**Sus scrofa EIF2B1 (Translation initiation factor eIF-2B subunit alpha) [A0A286ZJA8]**

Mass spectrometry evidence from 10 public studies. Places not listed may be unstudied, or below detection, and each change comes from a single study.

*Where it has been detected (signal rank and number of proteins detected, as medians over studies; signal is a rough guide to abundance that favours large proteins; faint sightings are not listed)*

- stomach fundus | no. 690 of 2400 (1 study)
- pancreas | no. 2000 of 6500 (2 studies, 1800 to 2200)
- pancreatic ductal organoids | no. 2600 of 8300 (1 study)
- left ventricle | no. 2300 of 5000 (1 study)
- left atrium | no. 2600 of 5200 (1 study)
- right atrium | no. 2600 of 5200 (1 study)
- right ventricle | no. 2600 of 5000 (1 study)
- lung | no. 3100 of 6100 (1 study)
- liver | no. 3000 of 5600 (1 study)
- caudate nucleus | no. 3000 of 5100 (1 study)
- pituitary gland | no. 3700 of 6400 (1 study)
- anterior pituitary cells | no. 4300 of 6400 (1 study)